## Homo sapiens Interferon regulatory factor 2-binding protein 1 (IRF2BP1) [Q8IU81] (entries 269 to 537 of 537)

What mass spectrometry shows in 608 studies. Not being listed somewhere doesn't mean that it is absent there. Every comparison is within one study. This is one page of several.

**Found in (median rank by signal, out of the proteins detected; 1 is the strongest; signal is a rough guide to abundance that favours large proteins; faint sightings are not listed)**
  U-87 MG cells [#3700 of 7900 (2 studies, 2900 to 4600)]
  iPSC-derived cardiomyocytes [#3400 of 6400 (4 studies, 2500 to 4200)]
  GAMG cells [#3500 of 7000 (2 studies, 3200 to 3900)]
  AMO-1 cells [#3100 of 5300 (1 study)]
  DU145 cells [#3300 of 6200 (2 studies, 3000 to 3700)]
  LNCaP cells [#3400 of 6500 (4 studies, 2700 to 4400)]
  cerebral organoids [#3600 of 7200 (4 studies, 2800 to 4100)]
  hTERT RPE-1 cells [#3800 of 7800 (2 studies, 3700 to 3900)]
  OVCAR-8 cells [#3400 of 6300 (2 studies, 2700 to 4100)]
  colon cancer cells [#3300 of 6100 (1 study)]
  BT-474 cells [#3300 of 6100 (3 studies, 2600 to 3400)]
  CD34+ bone marrow cells [#2700 of 4100 (1 study)]
  melanoma [#3700 of 7400 (2 studies, 2700 to 4700)]
  A549-ACE2 cells (Homo sapiens with Severe acute respiratory syndrome-related coronavirus) [#3200 of 5700 (1 study)]
  soleus muscle [#3300 of 5800 (1 study)]
  SK-OV-3 cells [#3000 of 4800 (1 study)]
  SCC13 cells [#2800 of 4400 (1 study)]
  U251 cells [#3200 of 5400 (1 study)]
  glioblastoma cells [#3700 of 7200 (3 studies, 3400 to 5700)]
  brain [#3400 of 6300 (1 study)]
  SU.86.86 cells [#3800 of 7900 (1 study)]
  Burkitt lymphoma tumor [#3000 of 4900 (1 study)]
  143B cells [#2900 of 4500 (1 study)]
  SKOV3-IP1 cells [#3400 of 6300 (1 study)]
  HK-2 cells (Homo sapiens with Severe acute respiratory syndrome coronavirus 2) [#2900 of 4300 (1 study)]
  breast [#3500 of 6600 (2 studies, 2600 to 4400)]
  HUVEC [#4000 of 8500 (3 studies, 3900 to 5100)]
  induced neurons [#3800 of 7600 (3 studies, 3600 to 4700)]
  KM12 cells [#3600 of 6700 (1 study)]
  astrocytes (Homo sapiens with Severe acute respiratory syndrome coronavirus 2) [#3300 of 5600 (1 study)]
  peripheral blood leukemia cells [#3300 of 5600 (3 studies, 3000 to 3700)]
  SNU-423 cells [#3600 of 6600 (1 study)]
  bone marrow mesenchymal stem cells [#3700 of 7100 (1 study)]
  LS1034 cells [#3900 of 7900 (1 study)]
  tonsil [#3100 of 5000 (1 study)]
  TIG-3 cells [#3600 of 6700 (1 study)]
  Ramos cells [#3700 of 6700 (2 studies, 3200 to 4100)]
  K029A cells [#3600 of 6600 (1 study)]
  left atrium [#3300 of 5300 (1 study)]
  MM.1S cells [#3700 of 6800 (5 studies, 2000 to 4500)]
  HCCLM3 cells [#3500 of 5800 (1 study)]
  SW1990 cells [#3800 of 7000 (1 study)]
  colon [#3500 of 5800 (2 studies, 3000 to 3900)]
  EA.hy926 cells [#4000 of 7900 (2 studies, 3600 to 4500)]
  PNT1A cells [#3300 of 5300 (1 study)]
  colon organoids [#4000 of 7500 (1 study)]
  Hs 578T cells [#3400 of 5600 (2 studies, 3300 to 3600)]
  A549 cells (Homo sapiens with Human adenovirus C serotype 5) [#3400 of 5600 (1 study)]
  PANC-1 cells [#4100 of 7800 (3 studies, 3200 to 4500)]
  colorectal cancer organoids [#3700 of 6300 (2 studies)]
  peripheral blood mononuclear cells [#3700 of 6300 (2 studies, 2700 to 4700)]
  HFFF-TERT fibroblasts (Homo sapiens with human cytomegalovirus) [#3500 of 5800 (1 study)]
  MCF10A cells [#4200 of 8400 (2 studies, 3700 to 4800)]
  UM-UC-3 cells [#3300 of 5200 (1 study)]
  HLE-B3 cells [#3200 of 4600 (1 study)]
  jejunal mucosa [#3700 of 6400 (1 study)]
  DKFZ-BT66 cells [#3500 of 5700 (1 study)]
  NCI-H292 cells [#3600 of 6000 (1 study)]
  pericytes (Homo sapiens with Severe acute respiratory syndrome coronavirus 2) [#3800 of 6500 (1 study)]
  osteoblasts [#4000 of 7100 (1 study)]
  OVSAHO cells [#3300 of 5000 (1 study)]
  left ventricle [#3400 of 5000 (1 study)]
  iPSC-derived macrophages [#4600 of 9100 (1 study)]
  BE(2)-C cells [#4100 of 7400 (1 study)]
  pericytes (Homo sapiens with Human immunodeficiency virus 1 with Severe acute respiratory syndrome coronavirus 2) [#3900 of 6500 (1 study)]
  prostate cancer organoids [#4000 of 7100 (1 study)]
  granulosa cells [#3400 of 5200 (2 studies, 3100 to 3800)]
  OV231 cells [#4100 of 7200 (1 study)]
  astrocytes [#3600 of 5600 (1 study)]
  pluripotent stem cells [#3600 of 5600 (1 study)]
  SK-MEL-2 cells [#3900 of 6600 (1 study)]
  OECM-1 cells [#3900 of 6700 (1 study)]
  OE33 cells [#3600 of 5500 (1 study)]
  H4 cells [#3500 of 5100 (1 study)]
  liver sinusoidal endothelial cells [#4100 of 6800 (1 study)]
  KM12SM cells [#4000 of 6700 (1 study)]
  WM239A cells [#4200 of 7200 (1 study)]
  pericytes [#4000 of 6500 (1 study)]
  CD8+ CAR-T cells [#4000 of 6400 (1 study)]
  AC16 cells [#4000 of 6500 (2 studies, 3800 to 4200)]
  BT-549 cells [#4200 of 7200 (2 studies, 3800 to 4700)]
  organotypic epidermis [#4100 of 6700 (1 study)]
  HaCaT cells (Homo sapiens with Human alphaherpesvirus 1) [#4100 of 6600 (1 study)]
  differentiated neural progenitor cells [#3900 of 5900 (1 study)]
  H441 cells [#4400 of 7700 (2 studies, 4400 to 4500)]
  bone marrow mesenchymal stromal cells [#3900 of 5800 (1 study)]
  KM12C cells [#4200 of 6800 (1 study)]
  AML cells [#3900 of 5800 (4 studies, 2300 to 4000)]
  BJ-5ta cells [#4100 of 6400 (1 study)]
  DKFZ-BT40 cells [#3800 of 5600 (1 study)]
  peripheral blood AML blasts [#3800 of 5500 (1 study)]
  cultured cancer cells [#4700 of 8300 (1 study)]
  kidney tubulointerstitium [#4300 of 6800 (1 study)]
  PEO1 cells [#4100 of 6300 (1 study)]
  umbilical vein endothelial cells [#4200 of 6500 (1 study)]
  glioma stem cells [#4800 of 8500 (2 studies, 4100 to 5500)]
  liver spheroids [#4100 of 5900 (1 study)]
  hESC-derived organoids [#4500 of 7200 (1 study)]
  jejunal enterocytes [#4200 of 6200 (1 study)]
  choroid plexus organoids [#4300 of 6300 (1 study)]
  LPS141 cells [#4400 of 6600 (1 study)]
  AsPC-1 cells [#4400 of 6700 (1 study)]
  mesangial cells [#4500 of 6800 (1 study)]
  endothelial colony forming cells [#5100 of 8300 (1 study)]
  retinal pigment epithelium [#4800 of 7100 (1 study)]
  THP-1 macrophages [#4900 of 7100 (1 study)]
  cholangiocytes [#5100 of 7500 (1 study)]
  aortic endothelial cells [#5600 of 8600 (1 study)]
  brain endothelial cells [#5600 of 8500 (1 study)]
  kidney endothelial cells [#5900 of 8500 (1 study)]
  lung endothelial cells [#5900 of 8500 (1 study)]
  liver endothelial cells [#5900 of 8400 (1 study)]
  iPSC-derived dopaminergic neurons [#6000 of 8800 (1 study)]
  head and neck squamous cell carcinoma tumor [#6200 of 9200 (1 study)]

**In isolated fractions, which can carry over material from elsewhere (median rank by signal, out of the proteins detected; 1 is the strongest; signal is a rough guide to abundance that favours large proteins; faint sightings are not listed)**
  HCT116 cells, nucleus [#670 of 4700 (1 study)]
  fibroblasts, nucleus [#820 of 6600 (1 study)]
  fibroblasts, nucleus (Homo sapiens with Murine respirovirus) [#840 of 6600 (1 study)]
  HEK293F cells, nucleus [#840 of 5100 (1 study)]
  IMR-90 cells, insoluble fraction [#2200 of 7300 (1 study)]

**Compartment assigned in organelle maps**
  nucleus [U2OS cells, NCI-H1568 cells, NCI-H1975 cells, NCI-H2009 cells, NCI-H727 cells, Flp-In 293 cells, CFBE41o- cells]

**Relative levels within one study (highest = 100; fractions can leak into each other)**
  NB4 cells 100, UT-7 cells 78, MV4-11 cells 73, EOL-1 cells 72, down to SKM-1 cells 20
  A375 cells 100, RPMI-7951 cells 57, SH-4 cells 31, SK-MEL-1 cells 30, down to G-361 cells 20
  TT cells 100, COR-L24 cells 98, KYSE-270 cells 57, SU.86.86 cells 43
  HuH-1 cells 100, PLC/PRF/5 cells 78, Huh7 cells 70, SNU-182 cells 66, down to PH5CH hepatocytes 35
  SK-MEL-147 cells 100, NCI-H2030 cells 95, BLM cells 93, Jurkat cells 88, down to A431 cells 46
  HPAC cells 100, PANC-1 cells 94, MIA PaCa-2 cells 90, SW1990 cells 70, down to Panc 10.05 cells 37
  HuH-1 cells 100, PLC/PRF/5 cells 78, Huh7 cells 70, SNU-182 cells 66, down to PH5CM-LTb1 cells 17

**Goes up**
  22Rv1 prostate cancer cells vs benign RWPE-1 cells, both in MEM [human 22Rv1 prostate cancer cells vs human RWPE-1 benign prostate epithelial cells]: 1.7× (n=3)
  NS1 G184R vs NS1 G184 virus (dsRNA-binding mutant, F103/M106 background) [human A549 cells]: 1.8× (n=6)
  PRDX6 knockdown vs control siRNA [human A549 lung carcinoma cells]: 3.1× (n=3)
  HIV-1 and SARS-CoV-2 co-infection vs mock [primary human brain astrocytes cultured from healthy cortical tissue]: 1.5× (n=3)
  invasive carcinoma vs FOXJ1-negative epithelium [laser-microdissected epithelial cells from human fallopian tube lesions and high-grade serous carcinoma]: 1.5× (n=6)
  heat shock vs control [crude chromatin fraction of human HEK293 cells]: 3.5× (n=3)
  heat shock followed by recovery vs control [crude chromatin fraction of human HEK293 cells]: 3.1× (n=3)
  hypoxia (1% O2, 1 week) vs normoxia (21% O2) [human HEK293 wild-type cells]: 2.4× (n=3)
  day 4 vs day 0 of neuronal differentiation [H9 human embryonic stem cells differentiating into induced neurons by NGN2 induction]: 1.3× (n=2)
  day 6 vs day 0 of neuronal differentiation [H9 human embryonic stem cells differentiating into induced neurons by NGN2 induction]: 1.4× (n=2)
  day 8 vs day 0 of neuronal differentiation [H9 human embryonic stem cells differentiating into induced neurons by NGN2 induction]: 1.4× (n=2)
  day 12 vs day 0 of neuronal differentiation [H9 human embryonic stem cells differentiating into induced neurons by NGN2 induction]: 1.4× (n=2)
  iPSC 201B7 vs parental dermal fibroblasts [human induced pluripotent stem cells 201B7 vs human dermal fibroblasts HDF1388 in culture]: 2.5× (n=3)
  chronic BRAF-inhibitor resistant vs parental, both DMSO-treated [human K029A melanoma cells]: 2.8× (n=3)
  hepatocellular carcinoma tumor vs adjacent non-tumor tissue [liver tissue from patients with hepatocellular carcinoma]: 3.2× (n=124)
  large cell neuroendocrine carcinoma vs adenocarcinoma [early-stage non-small cell lung cancer tumours]: 1.4× (n=10)
  3T3-L1A-derived extracellular vesicles (2 µg/ml, 48 h) vs untreated [human MCF-7 breast cancer cells]: 1.7× (n=9)
  wheldone (1 µM, 24 h) vs DMSO [human OV231 ovarian cancer cells]: 1.6× (n=3)
  VZV infection (48 h) vs uninfected [human SK-N-BE2 neuroblastoma cells]: 1.7× (n=12)

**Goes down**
  6 Gy irradiation (48 h) vs untreated, in PBRM1 knockout cells [human 1BR3-hTERT immortalized fibroblasts]: 1.4× (n=2)
  thalidomide-degrader-resistant vs parental [human A1847 ovarian cancer cells]: 2.1× (n=4)
  bleomycin (60 ug/mL, 72 h) vs DMSO control [human A549 lung adenocarcinoma cells]: 1.7× (n=5)
  osteogenic induction for 14 days vs growth medium (day 0), mock control cells [human ASC/TERT1 adipose-derived mesenchymal stem cells carrying an empty vector]: 1.6× (n=3)
  EBV infection (4 days) vs uninfected [primary B cells isolated from human peripheral blood and cultured]: 1.3× (n=3)
  EBV infection (7 days) vs uninfected [primary B cells isolated from human peripheral blood and cultured]: 1.9× (n=3)
  EBV infection (14 days) vs uninfected [primary B cells isolated from human peripheral blood and cultured]: 2.6× (n=3)
  EBV infection (28 days) vs uninfected [primary B cells isolated from human peripheral blood and cultured]: 1.8× (n=3)
  24 h after induction vs uninduced, both DMSO vehicle [chromatin fraction of human BLaER1 cells]: 2.3× (n=3)
  differentiated cells vs stem cells [differentiated epithelial cells of human colon organoids grown in vitro vs stem cells of human colon organoids grown in vitro]: 1.7× (n=3)
  17-AAG vs DMSO, in CHIP knockout cells [human cultured cell line]: 2.6× (n=3)
  CSC-enriched spheroids in serum-free 3D culture vs adherent parental cells in serum-containing medium [human HCT116 colorectal cancer cells]: quantified only in parental adherent (n=3)
  MRPS27 knockout vs wild type [human HEK293 cells]: 3× (n=4)
  MRPS31 knockout vs wild type [human HEK293 cells]: 3.2× (n=4)
  MG132 vs DMSO in complete medium [human HEK293T cells]: 1.6× (n=4)
  14 days on 2D polystyrene vs day 0 [CD34-positive hematopoietic stem cells from mobilized peripheral blood of healthy donors, expanded in vitro]: 1.5× (n=4)
  14 days on 3D PDMS scaffolds vs day 0 [CD34-positive hematopoietic stem cells from mobilized peripheral blood of healthy donors, expanded in vitro]: 1.7× (n=4)
  PSTK knockout vs wild type, both treated with BSO [human HT-1080 cells]: 1.8× (n=5)
  replicative senescence vs proliferative cells [human IMR90 lung fibroblasts]: 1.5× (n=4)
  induced hepatocytes vs iPSCs, both control [induced hepatocytes differentiated from human iPSCs in culture vs human induced pluripotent stem cells]: 1.9× (n=5)
  ATG12 knockout vs wild type [day-12 induced neurons derived from human H9 embryonic stem cells]: 1.4× (n=3)
  day 28 of neuronal differentiation vs undifferentiated iPSCs [human KOLF2.1J iPSCs differentiated into neurons in culture]: 1.8× (n=5)
  day 13 of differentiation vs day 0 iPSCs [human Ff-I01 iPSCs differentiated into hepatocyte-like cells in 2D culture]: 1.6× (n=3)
  day 17 of differentiation vs day 0 iPSCs [human Ff-I01 iPSCs differentiated into hepatocyte-like cells in 2D culture]: 2.3× (n=2)
  day 21 of differentiation vs day 0 iPSCs [human Ff-I01 iPSCs differentiated into hepatocyte-like cells in 2D culture]: 1.9× (n=3)
  basal-out suspension culture vs Matrigel culture, both in differentiation medium for 6 days [human jejunal enteroids derived from adult stem cells]: 1.7× (n=4)
  apical-out suspension culture vs Matrigel culture, both in differentiation medium for 6 days [human jejunal enteroids derived from adult stem cells]: 3.1× (n=4)
  heat shock (0 h recovery) vs mock shock [NP-40-soluble proteins of human K562 cells]: 1.5× (n=3)
  heat shock (1 h recovery) vs mock shock [NP-40-soluble proteins of human K562 cells]: 1.5× (n=3)
  heat shock (2 h recovery) vs mock shock [NP-40-soluble proteins of human K562 cells]: 1.4× (n=3)
  heat shock (3 h recovery) vs mock shock [NP-40-soluble proteins of human K562 cells]: 1.5× (n=3)
  10 nM R1881 vs ethanol vehicle [human LNCaP cells grown in charcoal-stripped serum medium]: 1.7× (n=3)
  day 15 of differentiation vs day 0, wild type [human LUHMES cells differentiated towards neurons in culture]: 1.5× (n=3)
  palbociclib (7 days) vs DMSO, in serum-containing medium [human MDA-MB-231 breast cancer cells]: 1.9× (n=2)
  palbociclib (7 days) vs DMSO, serum-free medium for the last 24 h [human MDA-MB-231 breast cancer cells]: 1.7× (n=3)
  day 59 duct-like organoids vs day 13 pancreatic progenitors [pancreatic cells differentiated in vitro from human embryonic stem cell line HUES8]: 1.5× (n=3)
  day 8 vs day 0 of neuronal induction, 2D culture [human ReNcell neural stem cells differentiated into neurons]: 1.4× (n=2)
  day 18 vs day 0 of neuronal induction, 2D culture [human ReNcell neural stem cells differentiated into neurons]: 1.5× (n=2)
  retinoic acid in 10% FBS for 6 days vs undifferentiated [human SH-SY5Y neuroblastoma cells]: 1.8× (n=3)
  2 days after wounding vs 1 day after wounding [full-thickness skin biopsies from leg wounds of healthy older adults]: 1.7× (n=14)
  7 days after wounding vs 1 day after wounding [full-thickness skin biopsies from leg wounds of healthy older adults]: 1.9× (n=14)
  hypoxia vs normoxia, both at pH 6.4 [human SW1222 colorectal cancer cells]: 1.7× (n=3)
  acidic pH 6.4 vs pH 7.4, both in hypoxia [human SW1222 colorectal cancer cells]: 1.7× (n=3)
  PMA-differentiated M0 macrophages vs undifferentiated THP-1 monocytes [PMA-differentiated human THP-1 macrophages vs human THP-1 cells]: 2.1× (n=3)
  prostratin vs untreated [human U1 promonocytic cells latently infected with HIV-1]: 1.5× (n=3)
  aging vs control [human WI-38 fibroblast cells]: 2.3×

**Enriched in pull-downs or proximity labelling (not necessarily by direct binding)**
  N-terminal miniTurbo-SOX10 pull-down vs NLS-miniTurbo control [streptavidin pull-downs of biotinylated proteins from human A375 melanoma cells expressing miniTurbo-tagged SOX10 vs streptavidin pull-downs of biotinylated proteins from human A375 melanoma cells expressing nuclear-localized miniTurbo]: quantified only in mT-SOX10 (n=3)
  BirA*-GR pull-down vs BirA* alone, both with dexamethasone [BioID streptavidin pull-downs of BirA*-GR from human Flp-In T-REx 293 cells vs streptavidin pull-downs of BirA* control from human Flp-In T-REx 293 cells]: 18× (n=2)
  BirA*-GR pull-down vs BirA* alone, both vehicle-treated [BioID streptavidin pull-downs of BirA*-GR from human Flp-In T-REx 293 cells vs streptavidin pull-downs of BirA* control from human Flp-In T-REx 293 cells]: 6.7× (n=2)
  BirA*-ALKBH5 pull-down vs BirA* alone [streptavidin BioID pull-downs from human HEK293 T-REx Flp-In cells]: quantified only in ALKBH5 bait (n=3)
  BirA*-CAPAM pull-down vs BirA* alone [streptavidin BioID pull-downs from human HEK293 T-REx Flp-In cells]: quantified only in CAPAM bait (n=3)
  PSMA4-miniTurbo pull-down vs miniTurbo-only control pull-down, both untreated [streptavidin pull-downs of biotinylated proteins from human HEK293 (Flp-In T-REx) cells expressing PSMA4-miniTurbo vs streptavidin pull-downs of biotinylated proteins from human HEK293 (Flp-In T-REx) cells expressing miniTurbo alone]: 2.2× (n=4)
  BirA*Flag-tLT330 pull-down vs BirA*Flag alone [streptavidin pull-downs from human HEK293 cells]: 3.5× (n=3)
  tLT330-BirA*Flag pull-down vs BirA*Flag alone [streptavidin pull-downs from human HEK293 cells]: 3.2× (n=3)
  1 uM Rabazi probe vs 1 uM rabeprazole without azide [probe-labelling pull-downs from human HEK293 MSR cells]: 5× (n=3)
  10 uM Rabazi probe vs 10 uM rabeprazole without azide [probe-labelling pull-downs from human HEK293 MSR cells]: 6.9× (n=3)
  BioID-Myc-EYA4 pull-down vs BioID-Myc alone [streptavidin pull-downs of biotinylated proteins from human HEK293T cells expressing BioID-Myc constructs]: 3.6× (n=4)
  MAFG miniTurbo pull-down (DMSO) vs NLS-miniTurbo control [streptavidin pull-downs of biotinylated proteins from human HEK293T cells expressing miniTurbo fusions]: quantified only in MAFG DMSO (n=2)
  ZNF746 miniTurbo pull-down (DMSO) vs NLS-miniTurbo control [streptavidin pull-downs of biotinylated proteins from human HEK293T cells expressing miniTurbo fusions]: quantified only in ZNF746 DMSO (n=3)
  ARNTL pull-down vs IgG, cells in FBS [RIME pull-downs from human LNCaP prostate cancer cells]: quantified only in ARNTL FBS (n=4)
  C/EBPα p42-BirA vs BirA alone [neutravidin pull-downs of biotinylated proteins from human NB4 cells expressing BirA ligase]: 7.1× (n=8)
  C/EBPα p30-BirA vs BirA alone [neutravidin pull-downs of biotinylated proteins from human NB4 cells expressing BirA ligase]: 4.4× (n=4)
  FLAG-HA-IRF2BP2 pull-down vs FLAG-HA-GFP pull-down [anti-FLAG pull-downs from human THP-1 cells expressing FLAG-HA-tagged proteins]: 1700× (n=4)
  YFP-PML pull-down vs wild-type control pull-down, both untreated [anti-GFP nanobody pull-downs from nuclear extracts of human U2OS cells]: 2.4× (n=4)
  anti-SUMO2/3 IP vs control IgG IP, in wild-type cells [immunoprecipitates from human U2OS cells]: quantified only in WT SUMO2/3 IP (n=3)
  anti-SUMO2/3 IP vs control IgG IP, in SENP3 knockout cells [immunoprecipitates from human U2OS cells]: quantified only in KO SUMO2/3 IP (n=3)
  MCL1 pull-down vs control IgG, in control siRNA cells [immunoprecipitates from human U2OS cells]: quantified only in MCL1 IP, control siRNA (n=3)
  MCL1 pull-down vs control IgG, in HUWE1 siRNA cells [immunoprecipitates from human U2OS cells]: quantified only in MCL1 IP, HUWE1 knockdown (n=3)
  ARID1A antibody pull-down vs IgG control [anti-ARID1A co-immunoprecipitations from human UROtsa urothelial cells]: 1300× (n=3)
  SUMO2/3 pull-down vs IgG control pull-down, vehicle-treated [RIME chromatin pull-downs from human VCaP cells]: quantified only in SUMO DMSO vehicle (n=3)
  AR pull-down vs normal rabbit serum control pull-down, both with DHT for 2 h [RIME chromatin pull-downs from human VCaP cells]: quantified only in AR DMSO DHT (n=3)

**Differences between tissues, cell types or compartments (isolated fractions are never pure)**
  nuclear fraction vs cytoplasmic fraction [Homo sapiens HEK293F cells]: 7.6× higher (n=4)
  HepG2 cells vs PH5CH hepatocytes [Homo sapiens]: 1.6× higher (n=3)
  HT-29 cells vs iPSCs [Homo sapiens]: 1.5× higher (n=3)
  CD44-negative GLAST-negative oligodendrocyte-like cells vs CD44-positive GLAST-positive astrocyte-like cells [sorted cells of the IDH1-mutant astrocytoma-derived line LGG275 after growth factor withdrawal]: 1.5× higher (n=3)
  nucleus vs whole cell input [human neural stem cells]: 1.6× lower (n=4)
  nucleus vs cytosol [human neural stem cells]: 1.7× lower (n=4)
  PC3 vs 22RV1 cells, both vehicle controls in full medium [Homo sapiens]: 3.6× lower (n=2)

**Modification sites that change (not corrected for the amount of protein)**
  K306 acetylation (Q8IU81): MS-275 (3 µM, 24 h) vs untreated [human HAP1 cells]: 1.4× higher (n=3)
  S125 phosphorylation (Q8IU81): copanlisib plus subasumstat (24 h) vs vehicle control (24 h) [human pancreatic ductal adenocarcinoma cells]: 2.1× higher (n=3)
  S125 phosphorylation (Q8IU81): USP7 inhibitor (2 h) vs untreated [human retinal pigment epithelial cells]: 1.6× higher (n=3)
  S125 phosphorylation (Q8IU81): USP7 inhibitor (4 h) vs untreated [human retinal pigment epithelial cells]: 2.1× higher (n=2)
  S125 phosphorylation (Q8IU81): okadaic acid vs untreated [human retinal pigment epithelial cells]: 1.3× higher (n=3)
  S186 phosphorylation (Q8IU81): 30 min anti-IgM stimulation vs unstimulated, both with DMSO solvent [human BL-2 Burkitt lymphoma cells]: 1.5× lower (n=2)
  S186 phosphorylation (Q8IU81): MRTX1257 (24 h) vs DMSO [human MIA PaCa-2 pancreatic cancer cells]: 1.3× lower (n=4)
  S186 phosphorylation (Q8IU81): vvDD-IL2 vaccinia virus infection vs mock [human PANC-1 pancreatic carcinoma cells]: 1.8× lower (n=4)
  S186 phosphorylation (Q8IU81): copanlisib plus subasumstat (24 h) vs vehicle control (24 h) [human pancreatic ductal adenocarcinoma cells]: 1.8× higher (n=3)
  S311 phosphorylation (Q8IU81): 30 min anti-IgM stimulation vs unstimulated, both with DMSO solvent [human BL-2 Burkitt lymphoma cells]: 1.4× higher (n=2)
  S371 phosphorylation (Q8IU81): Salmonella infection (30 min) vs uninfected [human HCT116 cells]: 1.6× lower (n=3)
  S384 phosphorylation (Q8IU81): CT45 siRNA vs control siRNA, untreated [human 59M ovarian cancer cells]: 2× lower (n=4)
  S384 phosphorylation (Q8IU81): cisplatin for 24 h vs untreated, V5-CT45 cells [human OVCAR5 ovarian cancer cells]: 3.2× higher (n=4)
  S384 phosphorylation (Q8IU81): okadaic acid vs untreated [human retinal pigment epithelial cells]: 1.5× lower (n=3)
  S384 phosphorylation (Q8IU81): DYRK1B-SFB overexpression (doxycycline, 36 h) vs DYRK1B control line [human RPE1 epithelial cells]: 1.7× lower (n=2)
  S384 phosphorylation (Q8IU81): 2 µM rosiglitazone vs solvent control [differentiated human SGBS adipocytes at day 12]: quantified only in rosiglitazone (n=4)
  S384 phosphorylation (Q8IU81): SCF (30 min) vs untreated [human skin-derived mast cells cultured from skin]: 1.6× lower (n=3)
  S384 phosphorylation (Q8IU81): SCF (30 min) vs untreated [human skin-derived mast cells cultured from foreskin tissue]: 1.6× lower (n=3)
  S436 phosphorylation (Q8IU81): CT45 siRNA vs control siRNA, untreated [human 59M ovarian cancer cells]: 2.2× lower (n=4)
  S436 phosphorylation (Q8IU81): CT45 siRNA vs control siRNA, carboplatin [human 59M ovarian cancer cells]: 2.5× lower (n=4)
  S436 phosphorylation (Q8IU81): 30 min anti-IgM stimulation vs unstimulated, both with DMSO solvent [human BL-2 Burkitt lymphoma cells]: 1.5× lower (n=2)
  S436 phosphorylation (Q8IU81): MRTX1257 (24 h) vs DMSO [human NCI-H358 lung cancer cells]: 1.4× higher (n=4)
  S436 phosphorylation (Q8IU81): activation for 6 h vs unstimulated [human Jurkat T cells]: 1.9× lower (n=3)
  S436 phosphorylation (Q8IU81): cisplatin for 24 h vs untreated, V5-CT45 cells [human OVCAR5 ovarian cancer cells]: 2.1× lower (n=4)
  S436 phosphorylation (Q8IU81): vvDD-IL2 vaccinia virus infection vs mock [human PANC-1 pancreatic carcinoma cells]: 1.4× lower (n=4)
  S436 phosphorylation (Q8IU81): DYRK1A(WT)-SFB overexpression vs parental [human RPE-1 retinal pigment epithelial cells]: 2.4× lower (n=4)
  S436 phosphorylation (Q8IU81): kinase-dead DYRK1A(K188R)-SFB vs wild-type DYRK1A-SFB overexpression [human RPE-1 retinal pigment epithelial cells]: 2.2× higher (n=4)
  S436 phosphorylation (Q8IU81): 2 µM rosiglitazone vs solvent control [differentiated human SGBS adipocytes at day 12]: 1.7× lower (n=4)
  S436 phosphorylation (Q8IU81): hypoxia and glucose deprivation vs normoxia and glucose-replete [human T24 bladder cancer cells]: 2.1× lower (n=3)
  S436 phosphorylation (Q8IU81): 10 µM ALGERNON (72 h) vs untreated [human U251 glioblastoma cells]: 1.5× lower (n=4)
  S453 phosphorylation (Q8IU81): 30 min anti-IgM stimulation vs unstimulated, both with DMSO solvent [human BL-2 Burkitt lymphoma cells]: 1.4× lower (n=2)
  S453 phosphorylation (Q8IU81): advanced heart failure vs non-failing control [left ventricle myocardium of adult humans]: 1.6× higher (n=8)
  S453 phosphorylation (Q8IU81): MRTX1257 (24 h) vs DMSO [human MIA PaCa-2 pancreatic cancer cells]: 1.5× lower (n=4)
  S453 phosphorylation (Q8IU81): USP7 inhibitor (4 h) vs untreated [human retinal pigment epithelial cells]: 1.4× lower (n=2)
  S66 phosphorylation (Q8IU81): CT45 siRNA vs control siRNA, untreated [human 59M ovarian cancer cells]: 1.9× lower (n=4)
  S66 phosphorylation (Q8IU81): 30 min anti-IgM stimulation vs unstimulated, both with DMSO solvent [human BL-2 Burkitt lymphoma cells]: 1.4× lower (n=2)
  S66 phosphorylation (Q8IU81): Salmonella infection (30 min) vs uninfected [human HCT116 cells]: 1.9× lower (n=3)
  S66 phosphorylation (Q8IU81): overnight delay vs direct processing, both snap-frozen [mononuclear cells from acute myeloid leukemia patient blood, snap-frozen]: 2.4× lower (n=2)
  S66 phosphorylation (Q8IU81): vvDD-IL2 vaccinia virus infection vs mock [human PANC-1 pancreatic carcinoma cells]: 1.3× lower (n=4)
  S66 phosphorylation (Q8IU81): copanlisib plus subasumstat (24 h) vs vehicle control (24 h) [human pancreatic ductal adenocarcinoma cells]: 2× higher (n=3)
  S66 phosphorylation (Q8IU81): DYRK1A(WT)-SFB overexpression vs parental [human RPE-1 retinal pigment epithelial cells]: 1.7× lower (n=4)
  S66 phosphorylation (Q8IU81): kinase-dead DYRK1A(K188R)-SFB vs wild-type DYRK1A-SFB overexpression [human RPE-1 retinal pigment epithelial cells]: 1.6× higher (n=4)
  S66 phosphorylation (Q8IU81): differentiated adipocytes (solvent) vs preadipocytes [differentiated human SGBS adipocytes at day 12 vs human SGBS preadipocytes]: 1.6× lower (n=4)
  S66 phosphorylation (Q8IU81): hypoxia and glucose deprivation vs normoxia and glucose-replete [human T24 bladder cancer cells]: 3.7× lower (n=3)
  Y13 phosphorylation (Q8IU81): 10% serum (10 min) vs untreated [human DLD-1 cells]: 68× lower (n=4)